Macaca fascicularis CCT5, T-complex protein 1 subunit epsilon

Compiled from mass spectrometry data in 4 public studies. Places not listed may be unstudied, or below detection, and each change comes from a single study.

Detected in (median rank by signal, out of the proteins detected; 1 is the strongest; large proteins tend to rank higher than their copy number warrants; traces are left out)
- sperm	rank 120 of 1500 (1 study)
- spinal cord	rank 290 of 5200 (1 study)
- cerebral cortex	rank 310 of 5300 (1 study)
- liver	rank 1500 of 4300 (1 study)

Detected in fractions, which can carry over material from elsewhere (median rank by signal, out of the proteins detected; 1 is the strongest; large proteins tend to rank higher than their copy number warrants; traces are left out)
- cerebral cortex, synaptosomes	rank 300 of 7900 (1 study)